Title: Proximity labelling around the AP-3 adaptor complex in Plasmodium falciparum blood stages (C-terminal miniTurbo)

The mu subunit of the AP-3 adaptor complex was tagged at its endogenous locus with FKBP domains in asexual blood-stage malaria parasites. Rapalog recruited an FRB-fused miniTurbo biotin ligase, here on the C-terminal side, onto AP-3. Parasites were pulsed with biotin, and streptavidin pull-downs from rapalog-treated and untreated cultures were compared. AP-3 is a post-Golgi adaptor that in other eukaryotes sorts cargo toward lysosome-like compartments.

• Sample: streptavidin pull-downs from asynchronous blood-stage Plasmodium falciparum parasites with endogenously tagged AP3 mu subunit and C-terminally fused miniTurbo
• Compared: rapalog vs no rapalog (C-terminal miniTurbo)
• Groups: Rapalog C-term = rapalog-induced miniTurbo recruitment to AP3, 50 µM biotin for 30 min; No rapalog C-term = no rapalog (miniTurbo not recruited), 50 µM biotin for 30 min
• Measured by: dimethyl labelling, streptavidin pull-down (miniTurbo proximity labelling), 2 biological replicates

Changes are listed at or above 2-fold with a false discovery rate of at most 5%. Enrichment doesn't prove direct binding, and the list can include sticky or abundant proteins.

Of 1131 proteins compared, 3 were enriched.

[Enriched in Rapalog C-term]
gene	description	factor	consistent_replicates
PF3D7_0613500	AP-3 complex subunit beta, putative	18×	2/2
PF3D7_1440700	AP-3 complex subunit mu, putative	12×	2/2
PF3D7_0808100	AP-3 complex subunit delta, putative	9.8×	2/2

The enriched proteins include the AP-3 beta, mu and delta subunits themselves, which confirms that the ligase reached the complex. Few other neighbours stand out above background.